## Equus caballus C2H1orf50 (DUF2452 domain-containing protein)

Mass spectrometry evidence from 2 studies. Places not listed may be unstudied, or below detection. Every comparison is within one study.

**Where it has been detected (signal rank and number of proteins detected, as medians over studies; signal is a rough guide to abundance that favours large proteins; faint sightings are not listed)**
* left ventricle | #1600 of 2700 (1 study)
* left atrium | #1700 of 3100 (1 study)
* right atrium | #1700 of 3000 (1 study)
* superficial digital flexor tendon | #2400 of 4600 (1 study)
* deep digital flexor tendon | #2600 of 3900 (1 study)